**ADAR1 p110 interaction partners in interferon-treated human Flp-In T-REx 293 cells (1 to 177 of 708)**

ADAR1 is an adenosine-to-inosine RNA-editing enzyme with a constitutive nuclear p110 isoform and an interferon-inducible cytoplasmic p150 isoform. Strep II-tagged wild-type p110 was expressed in human Flp-In T-REx 293 cells that were stimulated with interferon. It was pulled down and compared with Strep-tagged GFP pulled down from interferon-treated cells. Interferon also induces the cells' own p150, which can be co-purified.

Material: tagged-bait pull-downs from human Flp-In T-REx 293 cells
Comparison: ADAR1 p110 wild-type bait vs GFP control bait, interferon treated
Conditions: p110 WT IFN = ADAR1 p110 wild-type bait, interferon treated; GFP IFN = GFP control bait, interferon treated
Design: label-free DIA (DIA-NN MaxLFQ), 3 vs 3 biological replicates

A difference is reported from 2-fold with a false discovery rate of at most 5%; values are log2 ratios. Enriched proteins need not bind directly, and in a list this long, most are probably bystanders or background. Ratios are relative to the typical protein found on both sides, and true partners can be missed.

Of 2166 proteins tested, 708 were enriched.

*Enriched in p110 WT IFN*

| gene | accession | protein | log2 ratio | consistent replicates |
| --- | --- | --- | --- | --- |
| DHX30 | Q7L2E3 | ATP-dependent RNA helicase DHX30 | +8.6 | 3/3 |
| ADAR | P55265 | Double-stranded RNA-specific adenosine deaminase | +8.6 | 3/3 |
| YTHDC2 | Q9H6S0 | 3'-5' RNA helicase YTHDC2 | +8.4 | 3/3 |
| HERC5 | Q9UII4 | E3 ISG15--protein ligase HERC5 | +8.4 | 3/3 |
| RPL32 | P62910 | Large ribosomal subunit protein eL32 | +7.8 | 3/3 |
| RPL7A | P62424 | Large ribosomal subunit protein eL8 | +7.8 | 3/3 |
| RPL15 | P61313 | Large ribosomal subunit protein eL15 | +7.8 | 3/3 |
| NOP2 | P46087 | 28S rRNA (cytosine(4447)-C(5))-methyltransferase | +7.7 | 3/3 |
| DDX21 | Q9NR30 | Nucleolar RNA helicase 2 | +7.7 | 3/3 |
| RPL3 | P39023 | Large ribosomal subunit protein uL3 | +7.6 | 3/3 |
| RPL6 | Q02878 | Large ribosomal subunit protein eL6 | +7.6 | 3/3 |
| RPL4 | P36578 | Large ribosomal subunit protein uL4 | +7.6 | 3/3 |
| PWP1 | Q13610 | Periodic tryptophan protein 1 homolog | +7.6 | 3/3 |
| SRSF6 | Q13247 | Serine/arginine-rich splicing factor 6 | +7.5 | 3/3 |
| STAU1 | O95793 | Double-stranded RNA-binding protein Staufen homolog 1 | +7.4 | 3/3 |
| RPL18A | Q02543 | Large ribosomal subunit protein eL20 | +7.4 | 3/3 |
| RPLP0 | P05388 | Large ribosomal subunit protein uL10 | +7.4 | 3/3 |
| RPL18 | Q07020 | Large ribosomal subunit protein eL18 | +7.4 | 3/3 |
| NKRF | O15226 | NF-kappa-B-repressing factor | +7.4 | 3/3 |
| RPL36 | Q9Y3U8 | Large ribosomal subunit protein eL36 | +7.4 | 3/3 |
| RPL7 | P18124 | Large ribosomal subunit protein uL30 | +7.3 | 3/3 |
| RPL8 | P62917 | Large ribosomal subunit protein uL2 | +7.3 | 3/3 |
| RPL21 | P46778 | Large ribosomal subunit protein eL21 | +7.3 | 3/3 |
| RPL14 | P50914 | Large ribosomal subunit protein eL14 | +7.2 | 3/3 |
| FXR2 | P51116 | RNA-binding protein FXR2 | +7.2 | 3/3 |
| RPL10A | P62906 | Large ribosomal subunit protein uL1 | +7.2 | 3/3 |
| RPL13A | P40429 | Large ribosomal subunit protein uL13 | +7.1 | 3/3 |
| GTPBP4 | Q9BZE4 | GTP-binding protein 4 | +7.1 | 3/3 |
| MRTO4 | Q9UKD2 | mRNA turnover protein 4 homolog | +7.1 | 3/3 |
| RPLP2 | P05387 | Large ribosomal subunit protein P2 | +7.0 | 3/3 |
| GTPBP1 | O00178 | GTP-binding protein 1 | +7.0 | 3/3 |
| FMR1 | Q06787 | Fragile X messenger ribonucleoprotein 1 | +6.9 | 3/3 |
| RPL29 | P47914 | Large ribosomal subunit protein eL29 | +6.9 | 3/3 |
| HP1BP3 | Q5SSJ5 | Heterochromatin protein 1-binding protein 3 | +6.9 | 3/3 |
| IGF2BP2 | Q9Y6M1 | Insulin-like growth factor 2 mRNA-binding protein 2 | +6.8 | 3/3 |
| RPL5 | P46777 | Large ribosomal subunit protein uL18 | +6.7 | 3/3 |
| RPL35A | P18077 | Large ribosomal subunit protein eL33 | +6.6 | 3/3 |
| HNRNPM | P52272 | Heterogeneous nuclear ribonucleoprotein M | +6.6 | 3/3 |
| DDX54 | Q8TDD1 | ATP-dependent RNA helicase DDX54 | +6.6 | 3/3 |
| SRPK1 | Q96SB4 | SRSF protein kinase 1 | +6.6 | 3/3 |
| ILF3 | Q12906 | Interleukin enhancer-binding factor 3 | +6.5 | 3/3 |
| SRSF1 | Q07955 | Serine/arginine-rich splicing factor 1 | +6.5 | 3/3 |
| EXOSC6 | Q5RKV6 | Exosome complex component MTR3 | +6.5 | 3/3 |
| RPS8 | P62241 | Small ribosomal subunit protein eS8 | +6.5 | 3/3 |
| RRP1B | Q14684 | Ribosomal RNA processing protein 1 homolog B | +6.5 | 3/3 |
| RPL28 | P46779 | Large ribosomal subunit protein eL28 | +6.5 | 3/3 |
| RPL12 | P30050 | Large ribosomal subunit protein uL11 | +6.4 | 3/3 |
| RACGAP1 | Q9H0H5 | Rac GTPase-activating protein 1 | +6.4 | 3/3 |
| EXOSC9 | Q06265 | Exosome complex component RRP45 | +6.4 | 3/3 |
| IGF2BP1 | Q9NZI8 | Insulin-like growth factor 2 mRNA-binding protein 1 | +6.3 | 3/3 |
| SRRM1 | Q8IYB3 | Serine/arginine repetitive matrix protein 1 | +6.3 | 3/3 |
| RBM10 | P98175 | RNA-binding protein 10 | +6.3 | 3/3 |
| ILF2 | Q12905 | Interleukin enhancer-binding factor 2 | +6.2 | 3/3 |
| MYBBP1A | Q9BQG0 | Myb-binding protein 1A | +6.2 | 3/3 |
| RPL34 | P49207 | Large ribosomal subunit protein eL34 | +6.2 | 3/3 |
| RSL1D1 | O76021 | Ribosomal L1 domain-containing protein 1 | +6.2 | 3/3 |
| C8orf33 | Q9H7E9 | UPF0488 protein C8orf33 | +6.1 | 3/3 |
| FBLL1/FBL | A6NHQ2 | RNA 2'-O-methyltransferase FBLL1 | +6.0 | 3/3 |
| RPS6 | P62753 | Small ribosomal subunit protein eS6 | +5.9 | 3/3 |
| EXOSC8 | Q96B26 | Exosome complex component RRP43 | +5.9 | 3/3 |
| IGF2BP3 | O00425 | Insulin-like growth factor 2 mRNA-binding protein 3 | +5.8 | 3/3 |
| NCL | P19338 | Nucleolin | +5.8 | 3/3 |
| SRSF7 | Q16629 | Serine/arginine-rich splicing factor 7 | +5.8 | 3/3 |
| KIF23 | Q02241 | Kinesin-like protein KIF23 | +5.7 | 3/3 |
| DDX18 | Q9NVP1 | ATP-dependent RNA helicase DDX18 | +5.7 | 3/3 |
| RPL13 | P26373 | Large ribosomal subunit protein eL13 | +5.7 | 3/3 |
| SRSF2 | Q01130 | Serine/arginine-rich splicing factor 2 | +5.7 | 3/3 |
| RPL27 | P61353 | Large ribosomal subunit protein eL27 | +5.6 | 3/3 |
| SRSF9 | Q13242 | Serine/arginine-rich splicing factor 9 | +5.5 | 3/3 |
| ZNF106 | Q9H2Y7 | Zinc finger protein 106 | +5.4 | 3/3 |
| SRSF3 | P84103 | Serine/arginine-rich splicing factor 3 | +5.4 | 3/3 |
| RRP7A | Q9Y3A4 | Ribosomal RNA-processing protein 7 homolog A | +5.4 | 3/3 |
| RRBP1 | Q9P2E9 | Ribosome-binding protein 1 | +5.3 | 3/3 |
| RPS3A | P61247 | Small ribosomal subunit protein eS1 | +5.3 | 3/3 |
| RPL27A | P46776 | Large ribosomal subunit protein uL15 | +5.3 | 3/3 |
| EXOSC1 | Q9Y3B2 | Exosome complex component CSL4 | +5.2 | 3/3 |
| DHX9 | Q08211 | ATP-dependent RNA helicase A | +5.2 | 3/3 |
| MATR3 | P43243 | Matrin-3 | +5.2 | 3/3 |
| NOP58 | Q9Y2X3 | Nucleolar protein 58 | +5.2 | 3/3 |
| HNRNPUL1 | Q9BUJ2 | Heterogeneous nuclear ribonucleoprotein U-like protein 1 | +5.1 | 3/3 |
| SMC1A | Q14683 | Structural maintenance of chromosomes protein 1A | +5.1 | 3/3 |
| SAP30BP | Q9UHR5 | SAP30-binding protein | +5.1 | 3/3 |
| NOP56 | O00567 | Nucleolar protein 56 | +5.1 | 3/3 |
| NOC3L | Q8WTT2 | Nucleolar complex protein 3 homolog | +5.0 | 3/3 |
| ASPH | Q12797 | Aspartyl/asparaginyl beta-hydroxylase | +5.0 | 3/3 |
| GNL3 | Q9BVP2 | Guanine nucleotide-binding protein-like 3 | +5.0 | 3/3 |
| SMC3 | Q9UQE7 | Structural maintenance of chromosomes protein 3 | +5.0 | 3/3 |
| PURA | Q00577 | Transcriptional activator protein Pur-alpha | +4.9 | 3/3 |

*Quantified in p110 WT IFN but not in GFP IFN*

| gene | protein id | name | replicates detected |
| --- | --- | --- | --- |
| MRPL11 | Q9Y3B7 | Large ribosomal subunit protein uL11m | 3/3 |
| DDX50 | Q9BQ39 | ATP-dependent RNA helicase DDX50 | 3/3 |
| SRSF5 | Q13243 | Serine/arginine-rich splicing factor 5 | 3/3 |
| GLYR1 | Q49A26 | Cytokine-like nuclear factor N-PAC | 3/3 |
| RRS1 | Q15050 | Ribosome biogenesis regulatory protein homolog | 3/3 |
| NIP7 | Q9Y221 | 60S ribosome subunit biogenesis protein NIP7 homolog | 3/3 |
| NOL6 | Q9H6R4 | Nucleolar protein 6 | 3/3 |
| RIOX1 | Q9H6W3 | Ribosomal oxygenase 1 | 3/3 |
| GRWD1 | Q9BQ67 | Glutamate-rich WD repeat-containing protein 1 | 3/3 |
| WDR36 | Q8NI36 | WD repeat-containing protein 36 | 3/3 |
| PDCD11 | Q14690 | Protein RRP5 homolog | 3/3 |
| USP36 | Q9P275 | Ubiquitin carboxyl-terminal hydrolase 36 | 3/3 |
| MYEF2 | Q9P2K5 | Myelin expression factor 2 | 3/3 |
| NMNAT1 | Q9HAN9 | Nicotinamide/nicotinic acid mononucleotide adenylyltransferase 1 | 3/3 |
| DDX24 | Q9GZR7 | ATP-dependent RNA helicase DDX24 | 3/3 |
| LLPH | Q9BRT6 | Protein LLP homolog | 3/3 |
| NVL | O15381 | Nuclear valosin-containing protein-like | 3/3 |
| CENPV | Q7Z7K6 | Centromere protein V | 3/3 |
| EXOSC5 | Q9NQT4 | Exosome complex component RRP46 | 3/3 |
| RRP8 | O43159 | Ribosomal RNA-processing protein 8 | 3/3 |
| UTP18 | Q9Y5J1 | U3 small nucleolar RNA-associated protein 18 homolog | 3/3 |
| EXOSC3 | Q9NQT5 | Exosome complex component RRP40 | 3/3 |
| REXO4 | Q9GZR2 | RNA exonuclease 4 | 3/3 |
| RBM15 | Q96T37 | RNA-binding protein 15 | 3/3 |
| RPF2 | Q9H7B2 | Ribosome production factor 2 homolog | 3/3 |
| DDX31 | Q9H8H2 | ATP-dependent DNA helicase DDX31 | 3/3 |
| PWP2 | Q15269 | Periodic tryptophan protein 2 homolog | 3/3 |
| ACIN1 | Q9UKV3 | Apoptotic chromatin condensation inducer in the nucleus | 3/3 |
| AFG2A | Q8NB90 | ATPase family gene 2 protein homolog A | 3/3 |
| WDR3 | Q9UNX4 | WD repeat-containing protein 3 | 3/3 |
| GPATCH4 | Q5T3I0 | G patch domain-containing protein 4 | 3/3 |
| CEBPZ | Q03701 | CCAAT/enhancer-binding protein zeta | 3/3 |
| DHX33 | Q9H6R0 | ATP-dependent RNA helicase DHX33 | 3/3 |
| TBL2 | Q9Y4P3 | Transducin beta-like protein 2 | 3/3 |
| SPATS2L | Q9NUQ6 | SPATS2-like protein | 3/3 |
| BUD13 | Q9BRD0 | BUD13 homolog | 3/3 |
| RFC1 | P35251 | Replication factor C subunit 1 | 3/3 |
| TBL3 | Q12788 | Transducin beta-like protein 3 | 3/3 |
| PPAN | Q9NQ55 | Suppressor of SWI4 1 homolog | 3/3 |
| FTSJ3 | Q8IY81 | pre-rRNA 2'-O-ribose RNA methyltransferase FTSJ3 | 3/3 |
| ZCCHC8 | Q6NZY4 | Zinc finger CCHC domain-containing protein 8 | 3/3 |
| RBMX2 | Q9Y388 | RNA-binding motif protein, X-linked 2 | 3/3 |
| SNRPGP15/SNRPG | A8MWD9 | Putative small nuclear ribonucleoprotein G-like protein 15 | 3/3 |
| SRPK2 | P78362 | SRSF protein kinase 2 | 3/3 |
| POLRMT | O00411 | DNA-directed RNA polymerase, mitochondrial | 3/3 |
| RCL1 | Q9Y2P8 | RNA 3'-terminal phosphate cyclase-like protein | 3/3 |
| SAP18 | O00422 | Histone deacetylase complex subunit SAP18 | 3/3 |
| NGDN | Q8NEJ9 | Neuroguidin | 3/3 |
| PUM3 | Q15397 | Pumilio homolog 3 | 3/3 |
| STRBP | Q96SI9 | Spermatid perinuclear RNA-binding protein | 3/3 |
| BMS1 | Q14692 | Ribosome biogenesis protein BMS1 homolog | 3/3 |
| DDX51 | Q8N8A6 | ATP-dependent RNA helicase DDX51 | 3/3 |
| CCNK | O75909 | Cyclin-K | 3/3 |
| ZC3H18 | Q86VM9 | Zinc finger CCCH domain-containing protein 18 | 3/3 |
| MRPS26 | Q9BYN8 | Small ribosomal subunit protein mS26 | 3/3 |
| ISG20L2 | Q9H9L3 | Interferon-stimulated 20 kDa exonuclease-like 2 | 3/3 |
| ZCCHC4 | Q9H5U6 | rRNA N(6)-adenosine-methyltransferase ZCCHC4 | 3/3 |
| MPHOSPH6 | Q99547 | M-phase phosphoprotein 6 | 3/3 |
| KRI1 | Q8N9T8 | Protein KRI1 homolog | 3/3 |
| URB1 | O60287 | Nucleolar pre-ribosomal-associated protein 1 | 3/3 |
| NOL7 | Q9UMY1 | U3 small nucleolar RNA-associated protein NOL7 | 3/3 |
| RBM19 | Q9Y4C8 | Probable RNA-binding protein 19 | 3/3 |
| TWNK | Q96RR1 | Twinkle mtDNA helicase | 3/3 |
| SRSF10 | O75494 | Serine/arginine-rich splicing factor 10 | 3/3 |
| PRP4K | Q13523 | Serine/threonine-protein kinase PRP4 homolog | 3/3 |
| NOL10 | Q9BSC4 | Nucleolar protein 10 | 3/3 |
| PRPF38B | Q5VTL8 | Pre-mRNA-splicing factor 38B | 3/3 |
| NUFIP1 | Q9UHK0 | FMR1-interacting protein NUFIP1 | 3/3 |
| STAU2 | Q9NUL3 | Double-stranded RNA-binding protein Staufen homolog 2 | 3/3 |
| POP7 | O75817 | Ribonuclease P protein subunit p20 | 3/3 |
| MAP7D1 | Q3KQU3 | MAP7 domain-containing protein 1 | 3/3 |
| RRP9 | O43818 | U3 small nucleolar RNA-interacting protein 2 | 3/3 |
| SPOUT1 | Q5T280 | 28S rRNA (uridine-N(3))-methyltransferase | 3/3 |
| TRIM56 | Q9BRZ2 | E3 ubiquitin-protein ligase TRIM56 | 3/3 |
| MEAF6 | Q9HAF1 | Chromatin modification-related protein MEAF6 | 3/3 |
| PINX1 | Q96BK5 | PIN2/TERF1-interacting telomerase inhibitor 1 | 3/3 |
| PAK1IP1 | Q9NWT1 | p21-activated protein kinase-interacting protein 1 | 3/3 |
| BLM | P54132 | RecQ-like DNA helicase BLM | 3/3 |
| NUMA1 | Q14980 | Nuclear mitotic apparatus protein 1 | 3/3 |
| ESF1 | Q9H501 | ESF1 homolog | 3/3 |
| AFG2B | Q9BVQ7 | ATPase family gene 2 protein homolog B | 3/3 |
| URB2 | Q14146 | Unhealthy ribosome biogenesis protein 2 homolog | 3/3 |
| MRM3 | Q9HC36 | rRNA methyltransferase 3, mitochondrial | 3/3 |
| TRA2A | Q13595 | Transformer-2 protein homolog alpha | 3/3 |
| IMP4 | Q96G21 | U3 small nucleolar ribonucleoprotein protein IMP4 | 3/3 |
| SPTY2D1 | Q68D10 | Protein SPT2 homolog | 3/3 |
| AIRIM | Q9NX04 | AFG2-interacting ribosome maturation factor | 3/3 |
| RBM27 | Q9P2N5 | RNA-binding protein 27 | 3/3 |
| WTAP | Q15007 | Pre-mRNA-splicing regulator WTAP | 3/3 |

Besides large-subunit ribosomal proteins and nucleolar factors such as NOP2, DDX21, PWP1 and GTPBP4, the enriched set includes the interferon-induced ISG15 ligase HERC5 and the RNA helicases DHX30 and YTHDC2. The dsRNA-binding STAU1 and the NF-kappa-B repressor NKRF, which is found in the nucleolus, are also strongly enriched.